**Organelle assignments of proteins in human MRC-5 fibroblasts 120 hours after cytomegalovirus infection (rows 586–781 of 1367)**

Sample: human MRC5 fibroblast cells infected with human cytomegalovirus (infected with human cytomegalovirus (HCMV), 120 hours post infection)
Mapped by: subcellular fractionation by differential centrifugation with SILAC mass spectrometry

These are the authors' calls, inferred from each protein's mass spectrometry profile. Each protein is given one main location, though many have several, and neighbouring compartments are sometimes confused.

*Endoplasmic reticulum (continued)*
TTC13 (Tetratricopeptide repeat protein 13) [Q8NBP0]; TXNDC12 (Thioredoxin domain-containing protein 12) [O95881]; TXNDC5 (Thioredoxin domain-containing protein 5) [Q8NBS9]; UBE2J1 (Ubiquitin-conjugating enzyme E2 J1) [Q9Y385]; UFSP2 (Ufm1-specific protease 2) [Q9NUQ7]; UGGT1 (UDP-glucose:glycoprotein glucosyltransferase 1) [Q9NYU2]; UGGT2 (UDP-glucose:glycoprotein glucosyltransferase 2) [Q9NYU1]; VKORC1 (Vitamin K epoxide reductase complex subunit 1) [Q9BQB6]; VKORC1L1 (Vitamin K epoxide reductase complex subunit 1-like protein 1) [Q8N0U8]; VMP1 (Vacuole membrane protein 1) [Q96GC9]; WFS1 (Wolframin) [O76024]; WLS (Protein wntless homolog) [Q5T9L3]; XPR1 (Solute carrier family 53 member 1) [Q9UBH6]: UniProt gives cell membrane; YIF1B (Protein YIF1B) [Q5BJH7]; ZMPSTE24 (CAAX prenyl protease 1 homolog) [O75844].

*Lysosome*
ARSA (Arylsulfatase A) [P15289]; ARSB (Arylsulfatase B) [P15848]; ASAH1 (Acid ceramidase) [Q13510]; CLN5 (Bis(monoacylglycero)phosphate synthase CLN5) [O75503]; CTBS (Di-N-acetylchitobiase) [Q01459]; CTSA (Lysosomal protective protein) [P10619]; CTSB (Cathepsin B) [P07858]; CTSD (Cathepsin D) [P07339]; CTSL (Procathepsin L) [P07711].
CTSZ (Cathepsin Z) [Q9UBR2]; DNASE2 (Deoxyribonuclease-2-alpha) [O00115]; DPP7 (Dipeptidyl peptidase 2) [Q9UHL4]; GAA (Lysosomal alpha-glucosidase) [P10253]; GALNS (N-acetylgalactosamine-6-sulfatase) [P34059]; GGH (Gamma-glutamyl hydrolase) [Q92820]; GLA (Alpha-galactosidase A) [P06280]; GLB1 (Beta-galactosidase) [P16278]; GM2A (Ganglioside GM2 activator) [P17900].
GNS (N-acetylglucosamine-6-sulfatase) [P15586]; GPNMB (Transmembrane glycoprotein NMB) [Q14956]; GUSB (Beta-glucuronidase) [P08236]; HEXA (Beta-hexosaminidase subunit alpha) [P06865]; HEXB (Beta-hexosaminidase subunit beta) [P07686]; LGALS3BP (Galectin-3-binding protein) [Q08380]: UniProt gives secreted and extracellular space; LGMN (Legumain) [Q99538]; MAN2B1 (Lysosomal alpha-mannosidase) [O00754]; MAN2B2 (Epididymis-specific alpha-mannosidase) [Q9Y2E5]: UniProt gives secreted.
MYH10 (Myosin-10) [P35580]: UniProt gives cell projection and lamellipodium; MYH9 (Myosin-9) [P35579]: UniProt gives cytoplasm and cytoskeleton; MYL12A (Myosin regulatory light chain 12A) [P19105]; MYO18A (Unconventional myosin-XVIIIa) [Q92614]: UniProt gives Golgi and cytoplasm; NAGA (Alpha-N-acetylgalactosaminidase) [P17050]; NAGLU (Alpha-N-acetylglucosaminidase) [P54802]; NDRG1 (Protein NDRG1) [Q92597]: UniProt gives cytoplasm and cytosol; NPC2 (NPC intracellular cholesterol transporter 2) [P61916]; PLA2G15 (Lysosomal phospholipase A and acyltransferase) [Q8NCC3].
PLBD2 (Putative phospholipase B-like 2) [Q8NHP8]; PLD3 (5'-3' exonuclease PLD3) [Q8IV08]; PLP2 (Proteolipid protein 2) [Q04941]; PPT1 (Palmitoyl-protein thioesterase 1) [P50897]; PRCP (Lysosomal Pro-X carboxypeptidase) [P42785]; PSAP (Prosaposin) [P07602]; PTRH2 (Peptidyl-tRNA hydrolase 2, mitochondrial) [Q9Y3E5]: UniProt gives mitochondrion; RNASET2 (Ribonuclease T2) [O00584]; SCPEP1 (Retinoid-inducible serine carboxypeptidase) [Q9HB40]: UniProt gives secreted.
SGSH (N-sulphoglucosamine sulphohydrolase) [P51688]; SIAE (Sialate O-acetylesterase) [Q9HAT2]; SMPD1 (Sphingomyelin phosphodiesterase) [P17405]; SMPDL3A (Cyclic GMP-AMP phosphodiesterase SMPDL3A) [Q92484]: UniProt gives secreted; SPTAN1 (Spectrin alpha chain, non-erythrocytic 1) [Q13813]: UniProt gives cytoplasm and cytoskeleton; SQLE (Squalene monooxygenase) [Q14534]: UniProt gives microsome membrane and endoplasmic reticulum; TPP1 (Tripeptidyl-peptidase 1) [O14773].

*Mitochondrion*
AARS2 (Alanine--tRNA ligase, mitochondrial) [Q5JTZ9]; AASS (Alpha-aminoadipic semialdehyde synthase, mitochondrial) [Q9UDR5]; ABCB10 (ATP-binding cassette sub-family B member 10, mitochondrial) [Q9NRK6]; ABCB7 (Iron-sulfur clusters transporter ABCB7, mitochondrial) [O75027]; ABCB8 (Mitochondrial potassium channel ATP-binding subunit) [Q9NUT2]; ABHD10 (Palmitoyl-protein thioesterase ABHD10, mitochondrial) [Q9NUJ1]; ACAD8 (Isobutyryl-CoA dehydrogenase, mitochondrial) [Q9UKU7]; ACAD9 (Complex I assembly factor ACAD9, mitochondrial) [Q9H845]; ACADM (Medium-chain specific acyl-CoA dehydrogenase, mitochondrial) [P11310]; ACADS (Short-chain specific acyl-CoA dehydrogenase, mitochondrial) [P16219]; ACADSB (Short/branched chain specific acyl-CoA dehydrogenase, mitochondrial) [P45954]; ACADVL (Very long-chain specific acyl-CoA dehydrogenase, mitochondrial) [P49748]; ACAT1 (Acetyl-CoA acetyltransferase, mitochondrial) [P24752]; ACO2 (Aconitate hydratase, mitochondrial) [Q99798]; ACOT13 (Acyl-coenzyme A thioesterase 13) [Q9NPJ3]; ACOT2 (Acyl-coenzyme A thioesterase 2, mitochondrial) [P49753]; ACOT9 (Acyl-coenzyme A thioesterase 9, mitochondrial) [Q9Y305]; AFG3L2 (Mitochondrial inner membrane m-AAA protease component AFG3L2) [Q9Y4W6]; AGK (Acylglycerol kinase, mitochondrial) [Q53H12]; AIFM1 (Apoptosis-inducing factor 1, mitochondrial) [O95831]; AK2 (Adenylate kinase 2, mitochondrial) [P54819]; AK3 (GTP:AMP phosphotransferase AK3, mitochondrial) [Q9UIJ7]; ALAS1 (5-aminolevulinate synthase, non-specific, mitochondrial) [P13196]; ALDH18A1 (Delta-1-pyrroline-5-carboxylate synthase) [P54886]; ALDH1B1 (Aldehyde dehydrogenase X, mitochondrial) [P30837]; ALDH4A1 (Delta-1-pyrroline-5-carboxylate dehydrogenase, mitochondrial) [P30038].
ALDH6A1 (Methylmalonate-semialdehyde/malonate-semialdehyde dehydrogenase [acylating], mitochondrial) [Q02252]; ALDH7A1 (Alpha-aminoadipic semialdehyde dehydrogenase) [P49419]; ALDH9A1 (4-trimethylaminobutyraldehyde dehydrogenase) [P49189]: UniProt gives cytoplasm and cytosol; ARG2 (Arginase-2, mitochondrial) [P78540]; ATAD3A (ATPase family AAA domain-containing protein 3A) [Q9NVI7]; ATP5F1A (ATP synthase F(1) complex subunit alpha, mitochondrial) [P25705]; ATP5F1B (ATP synthase F(1) complex subunit beta, mitochondrial) [P06576]; ATP5F1C (ATP synthase F(1) complex subunit gamma, mitochondrial) [P36542]; ATP5F1D (ATP synthase F(1) complex subunit delta, mitochondrial) [P30049]; ATP5F1E (ATP synthase F(1) complex subunit epsilon, mitochondrial) [P56381]; ATP5IF1 (ATPase inhibitor, mitochondrial) [Q9UII2]; ATP5MG (ATP synthase F(0) complex subunit g, mitochondrial) [O75964]; ATP5PB (ATP synthase peripheral stalk subunit b, mitochondrial) [P24539]; ATP5PD (ATP synthase peripheral stalk subunit d, mitochondrial) [O75947]; ATP5PF (ATP synthase peripheral stalk subunit F6, mitochondrial) [P18859]; BAK1 (Bcl-2 homologous antagonist/killer) [Q16611]; BAX (Apoptosis regulator BAX) [Q07812]; BCAT2 (Branched-chain-amino-acid aminotransferase, mitochondrial) [O15382]; BCKDHA (2-oxoisovalerate dehydrogenase subunit alpha, mitochondrial) [P12694]; BCKDHB (2-oxoisovalerate dehydrogenase subunit beta, mitochondrial) [P21953]; BCKDK (Branched-chain alpha-ketoacid dehydrogenase kinase) [O14874]; BOLA3 (BolA-like protein 3) [Q53S33]; BPHL (Serine hydrolase BPHL) [Q86WA6]; CARD19 (Caspase recruitment domain-containing protein 19) [Q96LW7]; CARS2 (Probable cysteine--tRNA ligase, mitochondrial) [Q9HA77]; CCDC51 (Mitochondrial potassium channel) [Q96ER9].
CEND1 (Cell cycle exit and neuronal differentiation protein 1) [Q8N111]: UniProt gives membrane; CHCHD3 (MICOS complex subunit MIC19) [Q9NX63]; CHCHD6 (MICOS complex subunit MIC25) [Q9BRQ6]; CISD1 (CDGSH iron-sulfur domain-containing protein 1) [Q9NZ45]; CKAP5 (Cytoskeleton-associated protein 5) [Q14008]: UniProt gives cytoplasm and cytoskeleton; CLPB (Mitochondrial disaggregase) [Q9H078]; CLPP (ATP-dependent Clp protease proteolytic subunit, mitochondrial) [Q16740]; CLPX (ATP-dependent clpX-like chaperone, mitochondrial) [O76031]; CMC1 (COX assembly mitochondrial protein homolog) [Q7Z7K0]; CMC4 (Cx9C motif-containing protein 4) [P56277]; COA3 (Cytochrome c oxidase assembly factor 3 homolog, mitochondrial) [Q9Y2R0]; COA7 (Cytochrome c oxidase assembly factor 7) [Q96BR5]; COQ5 (2-methoxy-6-polyprenyl-1,4-benzoquinol methylase, mitochondrial) [Q5HYK3]; COQ6 (Ubiquinone biosynthesis monooxygenase COQ6, mitochondrial) [Q9Y2Z9]; COQ8B (Atypical kinase COQ8B, mitochondrial) [Q96D53]; COQ9 (Ubiquinone biosynthesis protein COQ9, mitochondrial) [O75208]; CORO7 (Coronin-7) [P57737]: UniProt gives Golgi and cytoplasmic vesicle; COX15 (Heme A synthase COX15) [Q7KZN9]; COX20 (Cytochrome c oxidase assembly protein COX20, mitochondrial) [Q5RI15]; COX4I1 (Cytochrome c oxidase subunit 4 isoform 1, mitochondrial) [P13073]; COX5A (Cytochrome c oxidase subunit 5A, mitochondrial) [P20674]; COX5B (Cytochrome c oxidase subunit 5B, mitochondrial) [P10606]; COX6B1 (Cytochrome c oxidase subunit 6B1) [P14854]; COX6C (Cytochrome c oxidase subunit 6C) [P09669]; COX7A2 (Cytochrome c oxidase subunit 7A2, mitochondrial) [P14406]; COX7A2L (Cytochrome c oxidase subunit 7A2-like, mitochondrial) [O14548].
CPOX (Oxygen-dependent coproporphyrinogen-III oxidase, mitochondrial) [P36551]; CPT2 (Carnitine O-palmitoyltransferase 2, mitochondrial) [P23786]; CRAT (Carnitine O-acetyltransferase) [P43155]; CRYZ (Quinone oxidoreductase) [Q08257]: UniProt gives cytoplasm; CS (Citrate synthase, mitochondrial) [O75390]; CUTA (Protein CutA) [O60888]; CYC1 (Cytochrome c1, heme protein, mitochondrial) [P08574]; DAP3 (Small ribosomal subunit protein mS29) [P51398]; DARS2 (Aspartate--tRNA ligase, mitochondrial) [Q6PI48]; DBT (Lipoamide acyltransferase component of branched-chain alpha-keto acid dehydrogenase complex, mitochondrial) [P11182]; DCXR (L-xylulose reductase) [Q7Z4W1]: UniProt gives membrane; DDX28 (Probable ATP-dependent RNA helicase DDX28) [Q9NUL7]; DHTKD1 (2-oxoadipate dehydrogenase complex component E1) [Q96HY7]; DHX30 (ATP-dependent RNA helicase DHX30) [Q7L2E3]; DIABLO (Diablo IAP-binding mitochondrial protein) [Q9NR28]; DLAT (Dihydrolipoyllysine-residue acetyltransferase component of pyruvate dehydrogenase complex, mitochondrial) [P10515]; DLD (Dihydrolipoyl dehydrogenase, mitochondrial) [P09622]; DLST (Dihydrolipoyllysine-residue succinyltransferase component of 2-oxoglutarate dehydrogenase complex, mitochondrial) [P36957]; DNAJA3 (DnaJ homolog subfamily A member 3, mitochondrial) [Q96EY1]; DNAJC11 (DnaJ homolog subfamily C member 11) [Q9NVH1]; DNAJC19 (Mitochondrial import inner membrane translocase subunit TIM14) [Q96DA6]; DNAJC30 (DnaJ homolog subfamily C member 30, mitochondrial) [Q96LL9]; DTYMK (Thymidylate kinase) [P23919]; DUT (Deoxyuridine 5'-triphosphate nucleotidohydrolase, mitochondrial) [P33316]; EARS2 (Nondiscriminating glutamyl-tRNA synthetase EARS2, mitochondrial) [Q5JPH6]; ECH1 (Delta(3,5)-Delta(2,4)-dienoyl-CoA isomerase, mitochondrial) [Q13011].
ECHS1 (Enoyl-CoA hydratase, mitochondrial) [P30084]; ECI1 (Enoyl-CoA delta isomerase 1, mitochondrial) [P42126]; ECSIT (Evolutionarily conserved signaling intermediate in Toll pathway, mitochondrial) [Q9BQ95]; ELAC2 (Zinc phosphodiesterase ELAC protein 2) [Q9BQ52]; ETFA (Electron transfer flavoprotein subunit alpha, mitochondrial) [P13804]; ETFB (Electron transfer flavoprotein subunit beta) [P38117]; ETFDH (Electron transfer flavoprotein-ubiquinone oxidoreductase, mitochondrial) [Q16134]; ETFRF1 (Electron transfer flavoprotein regulatory factor 1) [Q6IPR1]; ETHE1 (Persulfide dioxygenase ETHE1, mitochondrial) [O95571]; FAHD1 (Oxaloacetate tautomerase FAHD1, mitochondrial) [Q6P587]; FAHD2B (Oxaloacetate tautomerase FAHD2B, mitochondrial) [Q6P2I3]; FAM136A (Protein FAM136A) [Q96C01]; FAM162A (Protein FAM162A) [Q96A26]; FARS2 (Phenylalanine--tRNA ligase, mitochondrial) [O95363]; FASTKD2 (FAST kinase domain-containing protein 2, mitochondrial) [Q9NYY8]; FASTKD5 (FAST kinase domain-containing protein 5, mitochondrial) [Q7L8L6]; FDPS (Farnesyl pyrophosphate synthase) [P14324]: UniProt gives cytoplasm; FDX1 (Adrenodoxin, mitochondrial) [P10109]; FDX2 (Ferredoxin-2, mitochondrial) [Q6P4F2]; FDXR (NADPH:adrenodoxin oxidoreductase, mitochondrial) [P22570]; FECH (Ferrochelatase, mitochondrial) [P22830]; FH (Fumarate hydratase, mitochondrial) [P07954]; FOXRED1 (FAD-dependent oxidoreductase domain-containing protein 1) [Q96CU9]; GADD45GIP1 (Large ribosomal subunit protein mL64) [Q8TAE8]; GARS1 (Glycine--tRNA ligase) [P41250].